## paoB (Aldehyde oxidoreductase FAD-binding subunit PaoB) in Escherichia coli

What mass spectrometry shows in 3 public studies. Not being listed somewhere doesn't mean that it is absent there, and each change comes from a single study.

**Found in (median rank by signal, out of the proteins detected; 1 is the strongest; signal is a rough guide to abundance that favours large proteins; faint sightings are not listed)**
- biofilm — rank 1600 of 2400 (1 study)

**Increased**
- Escherichia coli K-12 MG1655 cultures | lon E240K suppressor vs rnpA49 parent, both at 30 C | 1.5× (n=2)
- Escherichia coli K-12 MG1655 cultures | lon E240K suppressor vs rnpA49 parent, both at 40 C | 1.7× (n=2)

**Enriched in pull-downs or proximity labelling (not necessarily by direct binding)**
- soluble lysate of Escherichia coli on Ni-NTA columns | Resc4 pull-down vs column without bait | quantified only in Resc4 bait (n=2)